**Negative-mode metabolites in peripheral blood mononuclear cells of wild-type C57BL/6 mice**

Peripheral blood mononuclear cells, the lymphocyte and monocyte fraction of blood, were isolated by density-gradient centrifugation from cardiac-puncture blood of young adult female C57BL/6 mice. Cell pellets were extracted in methanol, acetonitrile and water, and the extracts were analysed by reversed-phase LC-MS in negative ion mode. This mode favours acidic compounds such as organic acids, phosphorylated sugars, nucleotides and free fatty acids. These wild-type mice served as the background controls for sickle cell and beta-thalassemia models.

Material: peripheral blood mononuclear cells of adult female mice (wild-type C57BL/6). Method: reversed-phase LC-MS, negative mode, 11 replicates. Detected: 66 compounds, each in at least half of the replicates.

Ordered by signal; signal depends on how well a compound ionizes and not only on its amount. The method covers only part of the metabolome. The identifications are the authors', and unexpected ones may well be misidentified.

Phosphate; Palmitic acid; Pyrophosphate; Taurine; Citric acid; FA 18:1; Octanoic acid; Lactic acid; FA 16:1; Linoleic acid; Myristic acid; Malic acid; ADP; Ascorbic acid; EPA; Glucose 6-phosphate; Aspartic acid; ATP; Lauric acid; Nonanoic acid; Phosphoethanolamine; Dehydroascorbic acid; Pyruvic acid; Arachidonic acid; 2-Hydroxyglutaric acid or Citramalic acid; Glucose; Inositol 1,4-bisphosphate or Fructose 1,6-bisphosphate; Itaconic acid.
FA 14:1; 5-Oxoproline; Decanoic acid; Docosahexaenoic acid; Heptanoic acid; Succinic acid; UDP-N-acetylglucosamine; 2-Phosphoglyceric acid or 3-Phosphoglyceric acid; Glyceraldehyde 3-phosphate or Dihydroxyacetone phosphate; GDP; Dihomo-gamma-linolenic acid; alpha-Linolenic acid; Fumaric acid; Phosphocreatine; UMP; 1,3-Bisphosphoglyceric acid; UTP; Glutathione disulfide; Docosapentaenoic acid; Valeric acid; Cysteic acid; GMP; Ribose; 3-Phosphonooxypyruvic acid; Ribose 1-phosphate; CDP; Butyric acid; CTP.
2-Oxoglutaric acid; IMP; 5-Hydroxyisouric acid; 5,10-Methenyltetrahydrofolic acid; Ornithine; CMP; Phosphoenolpyruvic acid; 6-Phosphogluconic acid; Arabitol; Oxaloacetic acid.

Free inorganic phosphate and saturated and monounsaturated fatty acids such as palmitic and oleic acid give the strongest signals. Glycolytic and citric acid cycle intermediates, adenine nucleotides and the antioxidant ascorbate are also detected. Peak areas are not corrected for differences in ionization, so ranks do not translate directly into concentrations.